## 5-Hydroxyindole-3-acetic acid

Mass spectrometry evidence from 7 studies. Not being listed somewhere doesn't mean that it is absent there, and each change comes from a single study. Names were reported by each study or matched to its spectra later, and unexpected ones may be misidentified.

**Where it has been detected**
K562 cells (Homo sapiens)	2 studies
blood serum (Homo sapiens)	1 study
jejunum lumen (Homo sapiens)	1 study
intestinal lumen (Homo sapiens)	1 study
stool (Homo sapiens)	1 study
cecal contents (Mus musculus)	1 study
cecal contents (Mus musculus with Eggerthella lenta)	1 study
large intestine contents (Mus musculus)	1 study
large intestine contents (Mus musculus with Eggerthella lenta)	1 study
small intestine contents (Mus musculus)	1 study
small intestine contents (Mus musculus with Eggerthella lenta)	1 study

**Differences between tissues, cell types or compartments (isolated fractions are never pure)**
Mus musculus | cerebellum vs cerebral cortex, both 16 weeks old | 2.2-fold lower (n=16)